PP_2002 – Enzyme in Pseudomonas putida

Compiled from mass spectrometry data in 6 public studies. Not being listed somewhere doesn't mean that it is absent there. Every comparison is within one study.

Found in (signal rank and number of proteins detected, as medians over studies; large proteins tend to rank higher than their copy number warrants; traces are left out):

• cultured cells [no. 1400 of 2300 (6 studies, 1100 to 1800)]

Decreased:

• CRISPRi PP_0368+PP_0751+PP_0812+PP_0815 vs control strain [Pseudomonas putida KT2440 CRISPRi strains engineered for isoprenol production]: 2.2x (n=3)
• CRISPRi PP_0368+PP_0751+PP_0812 vs control strain [Pseudomonas putida KT2440 CRISPRi strains engineered for isoprenol production]: 2x (n=3)
• CRISPRi PP_0751+PP_0814+PP_4189 vs control strain [Pseudomonas putida KT2440 CRISPRi strains engineered for isoprenol production]: 1.9x (n=3)
• CRISPRi PP_0812+PP_0813+PP_0814 vs control strain [Pseudomonas putida KT2440 CRISPRi strains engineered for isoprenol production]: 1.9x (n=3)